**Cox7a1 – Uncharacterized protein, Rattus norvegicus [ENSRNOP00000066702]**

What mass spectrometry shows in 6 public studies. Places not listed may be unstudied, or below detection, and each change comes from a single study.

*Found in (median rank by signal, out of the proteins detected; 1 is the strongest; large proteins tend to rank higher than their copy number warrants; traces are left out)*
- heart; no. 700 of 4400 (5 studies, 590 to 2300)
- left ventricle; no. 940 of 5400 (1 study)
- right ventricle; no. 1700 of 5300 (1 study)
- left atrium; no. 3600 of 5600 (1 study)
- right atrium; no. 3700 of 5700 (1 study)

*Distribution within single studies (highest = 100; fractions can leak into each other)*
- left ventricle 100, right ventricle 33, left atrium 6, right atrium 5

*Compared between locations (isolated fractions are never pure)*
- left atrium vs left ventricle [heart tissue of rats]: 11x lower (n=3)
- right atrium vs right ventricle [heart tissue of rats]: 6.4x lower (n=3)